Staphylococcus aureus kdpB (Potassium-transporting ATPase ATP-binding subunit) [Q2FWI0]

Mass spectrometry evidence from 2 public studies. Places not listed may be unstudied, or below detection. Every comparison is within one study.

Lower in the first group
- monensin-resistant mutant 2 vs susceptible parent strain [Staphylococcus aureus USA300 JE2 strains grown in Mueller-Hinton broth]: 7.1-fold (n=2)
- monensin-resistant mutant 3 vs susceptible parent strain [Staphylococcus aureus USA300 JE2 strains grown in Mueller-Hinton broth]: 4.1-fold (n=2)
- monensin-resistant mutant 4 vs susceptible parent strain [Staphylococcus aureus USA300 JE2 strains grown in Mueller-Hinton broth]: 3.9-fold (n=2)

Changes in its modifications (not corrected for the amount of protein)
- S141 phosphorylation (Q2FWI0): acidic pH 5.5 vs pH 7.4, wild type [Staphylococcus aureus NCTC 8325 cells]: 7.8-fold higher (n=4)